Dihydrofolic acid

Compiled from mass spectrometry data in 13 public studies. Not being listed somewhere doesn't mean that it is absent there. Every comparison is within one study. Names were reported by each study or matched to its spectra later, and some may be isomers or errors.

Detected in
cultured cells (Saccharomyces cerevisiae)	2 studies
liver (Danio rerio)	1 study
urine (Homo sapiens)	1 study
blood (Homo sapiens)	1 study
kidney cortex (Mus musculus)	1 study
feces (Mus musculus)	1 study
hypothalamus neurons (Mus musculus)	1 study
spleen macrophages (Mus musculus)	1 study
liver macrophages (Mus musculus)	1 study
liver (Mus musculus)	1 study
bone marrow-derived macrophages (Mus musculus with Escherichia coli)	1 study
liver (Rattus norvegicus)	1 study

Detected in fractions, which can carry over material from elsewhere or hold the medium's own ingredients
reactor water, culture medium (microbial community)	1 study

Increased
urine of patients with lung cancer; last week before death vs more than 12 weeks before death: 1.7x (n=26)

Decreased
SAM1 SAM2 double-knockout Saccharomyces cerevisiae cells (CEN.PK); 4 h after SAM withdrawal vs 0 h: 4x (n=3)
SAM1 SAM2 double-knockout Saccharomyces cerevisiae cells (CEN.PK); 6 h after SAM withdrawal vs 0 h: 2.8x (n=3)
liver of female rats; involution day 4 vs lactation day 10: 2.9x (n=4)
liver macrophages from adult female mice; beta-thalassemia (Hbbth3/+) vs wild type: 3.7x (n=11)